**Hpca – Neuron-specific calcium-binding protein hippocalcin in Rattus norvegicus**

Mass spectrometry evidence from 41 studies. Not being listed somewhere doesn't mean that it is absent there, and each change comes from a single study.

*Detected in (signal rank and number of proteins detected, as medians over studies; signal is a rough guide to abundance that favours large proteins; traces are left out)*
- nucleus accumbens; rank 110 of 5900 (2 studies, 100 to 110)
- medial prefrontal cortex; rank 100 of 4500 (1 study)
- cerebral cortex; rank 160 of 3900 (1 study)
- hippocampus; rank 170 of 4000 (11 studies, middle half 120 to 350)
- neocortex; rank 490 of 3300 (1 study)
- brain; rank 500 of 3000 (8 studies, middle half 280 to 580)
- frontal cortex; rank 690 of 5800 (2 studies, 310 to 1100)
- spinal dorsal horn; rank 400 of 1700 (1 study)
- medial amygdala; rank 670 of 4500 (1 study)
- visual cortex; rank 440 of 1900 (1 study)
- cerebellar white matter; rank 1100 of 4900 (1 study)
- spinal cord; rank 2500 of 6200 (3 studies, 400 to 4200)
- cerebellum molecular layer; rank 2300 of 5100 (1 study)
- heart; rank 2300 of 4400 (3 studies, 1000 to 2600)
- cultured neuronal cells; rank 4000 of 6300 (1 study)
- INS-1E cells; rank 5900 of 10000 (1 study)

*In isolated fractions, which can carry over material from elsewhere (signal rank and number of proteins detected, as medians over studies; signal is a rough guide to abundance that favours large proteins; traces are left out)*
- striatum, membranes; rank 180 of 2400 (1 study)
- hippocampus, synaptoneurosomes; rank 300 of 3800 (1 study)
- prefrontal cortex, synaptosomes; rank 340 of 1800 (1 study)
- prefrontal cortex, synaptosol; rank 240 of 850 (1 study)
- hippocampus, synaptosomes; rank 460 of 2100 (1 study)
- frontal cortex, synaptosomes; rank 980 of 6700 (1 study)

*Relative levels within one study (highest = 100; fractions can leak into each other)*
- brain 100
- fractions of INS-1E cells: cytoplasm 100, whole 34, nucleus 15, membranes 3

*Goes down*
- hippocampus of 8.5-month-old male rats; NHE6 knockout vs wild type: 1.6× (n=7)

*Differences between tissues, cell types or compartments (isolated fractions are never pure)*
- Rattus norvegicus brain; synaptic vesicle fraction vs synaptosome fraction: 2.4× lower (n=3)
- Rattus norvegicus; brain vs liver: quantified only in brain (n=3)
- Rattus norvegicus INS-1E cells; cytoplasm vs total lysate: 2.2× higher (n=3)